**STBD1 (Starch binding domain 1), Gallus gallus [R4GJM5]**

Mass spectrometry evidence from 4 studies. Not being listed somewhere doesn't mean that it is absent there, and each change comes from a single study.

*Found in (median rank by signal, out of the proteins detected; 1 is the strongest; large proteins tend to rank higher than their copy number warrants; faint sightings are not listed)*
- breast muscle  no. 320 of 1300 (1 study)
- liver  no. 840 of 5300 (1 study)
- embryonic fibroblasts  no. 1400 of 2300 (1 study)

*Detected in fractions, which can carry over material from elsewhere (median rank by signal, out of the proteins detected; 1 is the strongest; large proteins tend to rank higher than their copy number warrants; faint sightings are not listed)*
- pectoralis major muscle, sarcoplasmic reticulum  no. 350 of 1700 (1 study)